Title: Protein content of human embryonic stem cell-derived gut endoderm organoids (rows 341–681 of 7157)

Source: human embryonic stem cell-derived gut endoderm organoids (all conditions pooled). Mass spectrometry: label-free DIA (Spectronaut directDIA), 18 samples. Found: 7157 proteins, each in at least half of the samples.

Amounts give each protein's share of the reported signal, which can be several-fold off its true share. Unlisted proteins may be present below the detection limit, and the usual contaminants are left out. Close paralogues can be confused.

Symbol,Accession,Protein,Share (ppm)
PSMD11,O00231,26S proteasome non-ATPase regulatory subunit 11,470
PODXL,O00592,Podocalyxin,470
PSMA5,P28066,Proteasome subunit alpha type-5,460
UBE2I,P63279,SUMO-conjugating enzyme UBC9,460
CPVL,Q9H3G5,Probable serine carboxypeptidase CPVL,460
RARS1,P54136,"Arginine--tRNA ligase, cytoplasmic",460
PGM1,P36871,Phosphoglucomutase-1,460
DYNC1H1,Q14204,Cytoplasmic dynein 1 heavy chain 1,460
PSPH,P78330,Phosphoserine phosphatase,460
EIF4G1,Q04637,Eukaryotic translation initiation factor 4 gamma 1,460
BCAP31,P51572,B-cell receptor-associated protein 31,450
MYH10,P35580,Myosin-10,450
TMSB4X,P62328,Thymosin beta-4,450
OTUB1,Q96FW1,Ubiquitin thioesterase OTUB1,450
ACAT2,Q9BWD1,"Acetyl-CoA acetyltransferase, cytosolic",440
HNRNPA0,Q13151,Heterogeneous nuclear ribonucleoprotein A0,440
NUCB1,Q02818,Nucleobindin-1,440
EEF1B2,P24534,Elongation factor 1-beta,440
SNRPN,P63162,Small nuclear ribonucleoprotein-associated protein N,440
PTMS,P20962,Parathymosin,440
ABRACL,Q9P1F3,Costars family protein ABRACL,430
RPL32,P62910,Large ribosomal subunit protein eL32,430
PRDX3,P30048,"Thioredoxin-dependent peroxide reductase, mitochondrial",430
PSMB5,P28074,Proteasome subunit beta type-5,430
PLD3,Q8IV08,5'-3' exonuclease PLD3,430
RPL10,P27635,Large ribosomal subunit protein uL16,430
DDX46,A0A0C4DG89,"Isoform of Q7L014, RNA helicase",430
ERH,P84090,Enhancer of rudimentary homolog,430
APEX1,P27695,DNA repair nuclease/redox regulator APEX1,430
XPO1,O14980,Exportin-1,430
TMPO,P42167,"Lamina-associated polypeptide 2, isoforms beta/gamma",430
IARS1,P41252,"Isoleucine--tRNA ligase, cytoplasmic",420
MYL12B/MYL12A,O14950,Myosin regulatory light chain 12B,420
RPL19,P84098,Large ribosomal subunit protein eL19,420
CNN3,Q15417,Calponin-3,420
U2AF1,Q01081,Splicing factor U2AF 35 kDa subunit,420
G3BP2,Q9UN86,Ras GTPase-activating protein-binding protein 2,420
DDT,P30046,D-dopachrome decarboxylase,420
TAGLN2,P37802,Transgelin-2,410
NPEPPS,P55786,Puromycin-sensitive aminopeptidase,410
CTNNB1,P35222,Catenin beta-1,410
GOT2,P00505,"Aspartate aminotransferase, mitochondrial",410
EPCAM,P16422,Epithelial cell adhesion molecule,410
PDAP1,Q13442,28 kDa heat- and acid-stable phosphoprotein,410
U2AF2,P26368,Splicing factor U2AF 65 kDa subunit,410
SERPINE2,P07093,Glia-derived nexin,410
RPL29,P47914,Large ribosomal subunit protein eL29,410
GFPT1,Q06210,Glutamine--fructose-6-phosphate aminotransferase [isomerizing] 1,410
PDLIM1,O00151,PDZ and LIM domain protein 1,410
CBX5,P45973,Chromobox protein homolog 5,400
BCLAF1,Q9NYF8,Bcl-2-associated transcription factor 1,400
JUP,P14923,Junction plakoglobin,400
PPP1CA,P62136,Serine/threonine-protein phosphatase PP1-alpha catalytic subunit,400
RAB28,P51157,Ras-related protein Rab-28,400
POR,P16435,NADPH--cytochrome P450 reductase,400
SRSF11,Q05519,Serine/arginine-rich splicing factor 11,400
MTHFD1,P11586,"C-1-tetrahydrofolate synthase, cytoplasmic",400
TPR,P12270,Nucleoprotein TPR,400
EIF5B,O60841,Eukaryotic translation initiation factor 5B,400
IGF2BP3,O00425,Insulin-like growth factor 2 mRNA-binding protein 3,400
TPM1,P09493,Tropomyosin alpha-1 chain,400
HNRNPH3,P31942,Heterogeneous nuclear ribonucleoprotein H3,390
MSN,P26038,Moesin,390
PSMD1,Q99460,26S proteasome non-ATPase regulatory subunit 1,390
SH3BGRL3,Q9H299,SH3 domain-binding glutamic acid-rich-like protein 3,390
SUPT16H,Q9Y5B9,FACT complex subunit SPT16,390
ENY2,Q9NPA8,Transcription and mRNA export factor ENY2,390
SNRNP200,O75643,U5 small nuclear ribonucleoprotein 200 kDa helicase,390
NEXN,Q0ZGT2,Nexilin,390
GNB1,P62873,Guanine nucleotide-binding protein G(I)/G(S)/G(T) subunit beta-1,390
DHX15,O43143,ATP-dependent RNA helicase DHX15,390
CALU,O43852,Calumenin,390
FMC1,Q96HJ9,Protein FMC1 homolog,390
EIF4B,P23588,Eukaryotic translation initiation factor 4B,390
ATP5F1C,P36542,"ATP synthase F(1) complex subunit gamma, mitochondrial",380
SEPTIN7,Q16181,Septin-7,380
BTF3L4,Q96K17,Transcription factor BTF3 homolog 4,380
COL18A1,P39060,Collagen alpha-1(XVIII) chain,380
SLIRP,Q9GZT3,"SRA stem-loop-interacting RNA-binding protein, mitochondrial",380
CNBP,P62633,CCHC-type zinc finger nucleic acid binding protein,380
COPB1,P53618,Coatomer subunit beta,380
VDAC2,P45880,Non-selective voltage-gated ion channel VDAC2,380
VCL,P18206,Vinculin,380
DSG2,Q14126,Desmoglein-2,380
RPS27L,C9JLI6,"Isoform of Q71UM5, 40S ribosomal protein S27",370
SSB,P05455,Lupus La protein,370
ACTN4,O43707,Alpha-actinin-4,370
IQGAP1,P46940,Ras GTPase-activating-like protein IQGAP1,370
PSMC5,P62195,26S proteasome regulatory subunit 8,370
FUBP3,Q96I24,Far upstream element-binding protein 3,370
PAPSS1,O43252,Bifunctional 3'-phosphoadenosine 5'-phosphosulfate synthase 1,370
RHOA,P61586,Transforming protein RhoA,370
PNN,Q9H307,Pinin,370
UGDH,O60701,UDP-glucose 6-dehydrogenase,370
PHB1,P35232,Prohibitin 1,370
SF3A1,Q15459,Splicing factor 3A subunit 1,370
SF3A3,Q12874,Splicing factor 3A subunit 3,370
FBLN2,P98095,Fibulin-2,370
ATP1A1,P05023,Sodium/potassium-transporting ATPase subunit alpha-1,370
RPS11,P62280,Small ribosomal subunit protein uS17,370
GART,P22102,Trifunctional purine biosynthetic protein adenosine-3,360
TJP1,Q07157,Tight junction protein 1,360
RPS2,P15880,Small ribosomal subunit protein uS5,360
CLIC1,O00299,Chloride intracellular channel protein 1,360
OLA1,Q9NTK5,Obg-like ATPase 1,360
TUBB6,Q9BUF5,Tubulin beta-6 chain,360
ERP44,Q9BS26,Endoplasmic reticulum resident protein 44,360
NAP1L4,C9JZI7,"Isoform of Q99733, Nucleosome assembly protein 1-like 4",360
CTTN,Q14247,Src substrate cortactin,360
ARPC3,O15145,Actin-related protein 2/3 complex subunit 3,360
MYL9,P24844,Myosin regulatory light polypeptide 9,360
MSH6,P52701,DNA mismatch repair protein Msh6,360
ABCE1,P61221,ATP-binding cassette sub-family E member 1,350
EIF3L,Q9Y262,Eukaryotic translation initiation factor 3 subunit L,350
DDX1,Q92499,ATP-dependent RNA helicase DDX1,350
ALDH2,P05091,"Aldehyde dehydrogenase, mitochondrial",350
SRP9,P49458,Signal recognition particle 9 kDa protein,350
LMAN2,Q12907,Vesicular integral-membrane protein VIP36,350
CAPNS1,P04632,Calpain small subunit 1,350
OAT,P04181,"Ornithine aminotransferase, mitochondrial",350
PARP1,P09874,Poly [ADP-ribose] polymerase 1,350
PDCD5,O14737,Programmed cell death protein 5,350
EIF3A,Q14152,Eukaryotic translation initiation factor 3 subunit A,350
SKP1,P63208,S-phase kinase-associated protein 1,350
PSMD8,P48556,26S proteasome non-ATPase regulatory subunit 8,350
PSMB6,P28072,Proteasome subunit beta type-6,350
TXNL1,O43396,Thioredoxin-like protein 1,350
FUS,P35637,RNA-binding protein FUS,340
CSTB,P04080,Cystatin-B,340
RPL34,P49207,Large ribosomal subunit protein eL34,340
RPL27,P61353,Large ribosomal subunit protein eL27,340
ADI1,Q9BV57,Acireductone dioxygenase,340
LTA4H,P09960,Leukotriene A-4 hydrolase,340
DSP,P15924,Desmoplakin,340
EIF3E,P60228,Eukaryotic translation initiation factor 3 subunit E,340
ALYREF,Q86V81,THO complex subunit 4,340
RAB1A,P62820,Ras-related protein Rab-1A,340
CAPZB,P47756,F-actin-capping protein subunit beta,340
TRA2B,P62995,Transformer-2 protein homolog beta,330
ACTR2,P61160,Actin-related protein 2,330
MCM7,P33993,DNA replication licensing factor MCM7,330
GRN,P28799,Progranulin,330
PSMA7,O14818,Proteasome subunit alpha type-7,330
PPP2CB/PPP2CA,P62714,Serine/threonine-protein phosphatase 2A catalytic subunit beta isoform,330
PSMC2,P35998,26S proteasome regulatory subunit 7,330
FAM98B,Q52LJ0,Protein FAM98B,330
MSH2,P43246,DNA mismatch repair protein Msh2,330
PEPD,P12955,Xaa-Pro dipeptidase,330
SLC25A3,Q00325,Solute carrier family 25 member 3,330
PGRMC1,O00264,Membrane-associated progesterone receptor component 1,330
ATXN2L,Q8WWM7,Ataxin-2-like protein,320
DDB1,Q16531,DNA damage-binding protein 1,320
GJA1,P17302,Gap junction alpha-1 protein,320
CAND1,Q86VP6,Cullin-associated NEDD8-dissociated protein 1,320
DDOST,P39656,Dolichyl-diphosphooligosaccharide--protein glycosyltransferase 48 kDa subunit,320
NOP56,O00567,Nucleolar protein 56,320
IPO5,O00410,Importin-5,320
SSRP1,Q08945,FACT complex subunit SSRP1,320
SRRM2,Q9UQ35,Serine/arginine repetitive matrix protein 2,310
SF3B3,Q15393,Splicing factor 3B subunit 3,310
L1TD1,Q5T7N2,LINE-1 type transposase domain-containing protein 1,310
NACA,E9PAV3,"Nascent polypeptide-associated complex subunit alpha, muscle-specific form",310
RUVBL1,Q9Y265,RuvB-like 1,310
CRKL,P46109,Crk-like protein,310
GARS1,P41250,Glycine--tRNA ligase,310
NARS1,O43776,"Asparagine--tRNA ligase, cytoplasmic",310
G6PD,P11413,Glucose-6-phosphate 1-dehydrogenase,310
CAPRIN1,Q14444,Caprin-1,310
PRPF8,Q6P2Q9,Pre-mRNA-processing-splicing factor 8,310
ZYX,Q15942,Zyxin,310
GET3,O43681,ATPase GET3,310
ELAVL1,Q15717,ELAV-like protein 1,300
PPA1,Q15181,Inorganic pyrophosphatase,300
YWHAH,Q04917,14-3-3 protein eta,300
RTN4,Q9NQC3,Reticulon-4,300
MCM4,P33991,DNA replication licensing factor MCM4,300
EPHX1,P07099,Epoxide hydrolase 1,300
LRRC47,Q8N1G4,Leucine-rich repeat-containing protein 47,300
LMNA,P02545,Prelamin-A/C,300
RALY,Q9UKM9,RNA-binding protein Raly,300
ADH5,P11766,Alcohol dehydrogenase class-3,300
PSPC1,Q8WXF1,Paraspeckle component 1,300
PSMD6,Q15008,26S proteasome non-ATPase regulatory subunit 6,300
PGRMC2,O15173,Membrane-associated progesterone receptor component 2,300
METAP2,P50579,Methionine aminopeptidase 2,300
PSMD5,Q16401,26S proteasome non-ATPase regulatory subunit 5,290
ACTR3,P61158,Actin-related protein 3,290
RBM14,Q96PK6,RNA-binding protein 14,290
COPG1,Q9Y678,Coatomer subunit gamma-1,290
MCM5,P33992,DNA replication licensing factor MCM5,290
ARMT1,Q9H993,Damage-control phosphatase ARMT1,290
MAPRE1,Q15691,Microtubule-associated protein RP/EB family member 1,290
SNRPD3,P62318,Small nuclear ribonucleoprotein Sm D3,290
RPL38,P63173,Large ribosomal subunit protein eL38,290
ANP32E,Q9BTT0,Acidic leucine-rich nuclear phosphoprotein 32 family member E,290
IPO7,O95373,Importin-7,290
CBS,P35520,Cystathionine beta-synthase,280
SLC3A2,P08195,Amino acid transporter heavy chain SLC3A2,280
COPE,O14579,Coatomer subunit epsilon,280
LANCL1,O43813,Glutathione S-transferase LANCL1,280
AKR1B1,P15121,Aldo-keto reductase family 1 member B1,280
CAPN1,P07384,Calpain-1 catalytic subunit,280
RBM39,Q14498,RNA-binding protein 39,280
MFAP2,P55001,Microfibrillar-associated protein 2,280
LYPLA2,O95372,Acyl-protein thioesterase 2,280
RAD23B,P54727,UV excision repair protein RAD23 homolog B,280
CGN,Q9P2M7,Cingulin,280
ENAH,Q8N8S7,Protein enabled homolog,280
ESYT1,Q9BSJ8,Extended synaptotagmin-1,280
ENSG00000262660,B4DLN1,"ENSG00000262660 readthrough, cDNA FLJ60124, highly similar to Mitochondrial dicarboxylate carrier",280
EDF1,O60869,Endothelial differentiation-related factor 1,280
HSPH1,Q92598,Heat shock protein 105 kDa,280
CALD1,Q05682,Caldesmon,280
BANF1,O75531,Barrier-to-autointegration factor,280
RECQL5,O94762,ATP-dependent DNA helicase Q5,280
GSN,P06396,Gelsolin,270
CACYBP,Q9HB71,Calcyclin-binding protein,270
ACIN1,E7EQT4,"Isoform of Q9UKV3, SAP domain-containing protein",270
SAP18,O00422,Histone deacetylase complex subunit SAP18,270
SEPTIN11,Q9NVA2,Septin-11,270
CDC42,P60953,Cell division control protein 42 homolog,270
PELP1,Q8IZL8,"Proline-, glutamic acid- and leucine-rich protein 1",270
HNRNPUL2,Q1KMD3,Heterogeneous nuclear ribonucleoprotein U-like protein 2,270
UBTF,P17480,Nucleolar transcription factor 1,270
NPC2,P61916,NPC intracellular cholesterol transporter 2,270
RPL23,P62829,Large ribosomal subunit protein uL14,270
SNRPD1,P62314,Small nuclear ribonucleoprotein Sm D1,270
KPNA2,P52292,Importin subunit alpha-1,260
PSMC6,P62333,26S proteasome regulatory subunit 10B,260
PUF60,Q9UHX1,Poly(U)-binding-splicing factor PUF60,260
ARPC2,O15144,Actin-related protein 2/3 complex subunit 2,260
RAB11A,P62491,Ras-related protein Rab-11A,260
FEN1,P39748,Flap endonuclease 1,260
HMGA1,P17096,High mobility group protein HMG-I/HMG-Y,260
VIM,P08670,Vimentin,260
SNRPE,P62304,Small nuclear ribonucleoprotein E,260
PAICS,P22234,Bifunctional phosphoribosylaminoimidazole carboxylase/phosphoribosylaminoimidazole succinocarboxamide synthetase,260
PSMD13,Q9UNM6,26S proteasome non-ATPase regulatory subunit 13,260
SRRT,Q9BXP5,Serrate RNA effector molecule homolog,260
RPL35,P42766,Large ribosomal subunit protein uL29,260
HEXB,P07686,Beta-hexosaminidase subunit beta,260
CTNNA1,P35221,Catenin alpha-1,260
CCAR2,Q8N163,Cell cycle and apoptosis regulator protein 2,260
CS,O75390,"Citrate synthase, mitochondrial",260
EIF3B,P55884,Eukaryotic translation initiation factor 3 subunit B,260
PCMT1,P22061,Protein-L-isoaspartate(D-aspartate) O-methyltransferase,260
TPM2,P07951,Tropomyosin beta chain,260
ALDH18A1,P54886,Delta-1-pyrroline-5-carboxylate synthase,260
SLC16A1,P53985,Monocarboxylate transporter 1,260
RCN2,Q14257,Reticulocalbin-2,250
CCDC124,Q96CT7,Coiled-coil domain-containing protein 124,250
ST13,P50502,Hsc70-interacting protein,250
KPNA3,O00505,Importin subunit alpha-4,250
RRBP1,Q9P2E9,Ribosome-binding protein 1,250
ATOX1,O00244,Copper transport protein ATOX1,250
CDK11B,P21127,Cyclin-dependent kinase 11B,250
PFDN1,O60925,Prefoldin subunit 1,250
EIF3I,Q13347,Eukaryotic translation initiation factor 3 subunit I,250
CNN2,Q99439,Calponin-2,250
DNM1L,O00429,Dynamin-1-like protein,250
PRPF19,Q9UMS4,Pre-mRNA-processing factor 19,250
EPB41L2,O43491,Band 4.1-like protein 2,250
HDLBP,Q00341,Vigilin,250
AARS1,P49588,"Alanine--tRNA ligase, cytoplasmic",250
GCFC2,P16383,Intron Large complex component GCFC2,250
CLIC4,Q9Y696,Chloride intracellular channel protein 4,250
AIMP2,Q13155,Aminoacyl tRNA synthase complex-interacting multifunctional protein 2,250
ALDH7A1,P49419,Alpha-aminoadipic semialdehyde dehydrogenase,250
NAMPT,P43490,Nicotinamide phosphoribosyltransferase,250
COX5B,P10606,"Cytochrome c oxidase subunit 5B, mitochondrial",250
XRN2,Q9H0D6,5'-3' exoribonuclease 2,250
CPNE1,Q99829,Copine-1,250
HADH,Q16836,"Hydroxyacyl-coenzyme A dehydrogenase, mitochondrial",240
SRSF4,Q08170,Serine/arginine-rich splicing factor 4,240
GLRX3,O76003,Glutaredoxin-3,240
YWHAG,P61981,14-3-3 protein gamma,240
MYG1,Q9HB07,MYG1 exonuclease,240
ISOC1,Q96CN7,Isochorismatase domain-containing protein 1,240
HAT1,O14929,Histone acetyltransferase type B catalytic subunit,240
ITGB1,P05556,Integrin beta-1,240
SEPTIN2,Q15019,Septin-2,240
NUDT21,O43809,Cleavage and polyadenylation specificity factor subunit 5,240
PSIP1,O75475,PC4 and SFRS1-interacting protein,240
PSMD3,O43242,26S proteasome non-ATPase regulatory subunit 3,240
BYSL,Q13895,Bystin,240
FKBP4,Q02790,Peptidyl-prolyl cis-trans isomerase FKBP4,240
DNAJC8,O75937,DnaJ homolog subfamily C member 8,240
KIF5B,P33176,Kinesin-1 heavy chain,240
PDLIM5,Q96HC4,PDZ and LIM domain protein 5,240
EIF4H,Q15056,Eukaryotic translation initiation factor 4H,230
HMGCS1,Q01581,"Hydroxymethylglutaryl-CoA synthase, cytoplasmic",230
MCM6,Q14566,DNA replication licensing factor MCM6,230
CD63,P08962,CD63 antigen,230
ARHGDIA,P52565,Rho GDP-dissociation inhibitor 1,230
EIF2S3,P41091,Eukaryotic translation initiation factor 2 subunit 3,230
TIA1,P31483,Cytotoxic granule associated RNA binding protein TIA1,230
ZNF207,O43670,BUB3-interacting and GLEBS motif-containing protein ZNF207,230
HDAC2,Q92769,Histone deacetylase 2,230
GLUD1,P00367,"Glutamate dehydrogenase 1, mitochondrial",230
FH,P07954,"Fumarate hydratase, mitochondrial",230
TNPO1,Q92973,Transportin-1,230
LRRC59,Q96AG4,Leucine-rich repeat-containing protein 59,230
HUWE1,Q7Z6Z7,E3 ubiquitin-protein ligase HUWE1,230
ARHGEF2,Q92974,Rho guanine nucleotide exchange factor 2,230
AHSA1,O95433,Activator of 90 kDa heat shock protein ATPase homolog 1,230
GCN1,Q92616,Stalled ribosome sensor GCN1,230
EIF4G2,P78344,Eukaryotic translation initiation factor 4 gamma 2,230
QARS1,P47897,Glutamine--tRNA ligase,230
ENSG00000257390,H0YHG0,DnaJ homolog subfamily C member 14,230
NUDC,Q9Y266,Nuclear migration protein nudC,230
GGH,Q92820,Gamma-glutamyl hydrolase,230
NDUFAB1,O14561,"Acyl carrier protein, mitochondrial",230
CRABP2,P29373,Cellular retinoic acid-binding protein 2,230
CBR1,P16152,Carbonyl reductase [NADPH] 1,230
RSL1D1,O76021,Ribosomal L1 domain-containing protein 1,230
SPICE1,Q8N0Z3,Spindle and centriole-associated protein 1,230
ETF1,P62495,Eukaryotic peptide chain release factor subunit 1,230
GNAI2,P04899,Guanine nucleotide-binding protein G(i) subunit alpha-2,230
RPL13A,P40429,Large ribosomal subunit protein uL13,220
TMEM33,P57088,Transmembrane protein 33,220
SCRN1,Q12765,Secernin-1,220
CASP3,P42574,Caspase-3,220
MYBBP1A,Q9BQG0,Myb-binding protein 1A,220
TARS1,P26639,"Threonine--tRNA ligase 1, cytoplasmic",220
RAB7A,P51149,Ras-related protein Rab-7a,220
IPO4,Q8TEX9,Importin-4,220
H1-10,Q92522,Histone H1.10,220
GSPT1,P15170,Eukaryotic peptide chain release factor GTP-binding subunit ERF3A,220
CDC37,Q16543,Hsp90 co-chaperone Cdc37,220
RPRD1A,Q96P16,Regulation of nuclear pre-mRNA domain-containing protein 1A,220
GMPS,P49915,GMP synthase [glutamine-hydrolyzing],210
SF1,Q15637,Splicing factor 1,210
TTC1,Q99614,Tetratricopeptide repeat protein 1,210
PLEC,Q15149,Plectin,210
COX6C,P09669,Cytochrome c oxidase subunit 6C,210
EIF3F,O00303,Eukaryotic translation initiation factor 3 subunit F,210
UPF1,Q92900,Regulator of nonsense transcripts 1,210
CPSF6,Q16630,Cleavage and polyadenylation specificity factor subunit 6,210
PDHA1,P08559,"Pyruvate dehydrogenase E1 component subunit alpha, somatic form, mitochondrial",210
PHF5A,Q7RTV0,PHD finger-like domain-containing protein 5A,210
YAP1,P46937,Transcriptional coactivator YAP1,210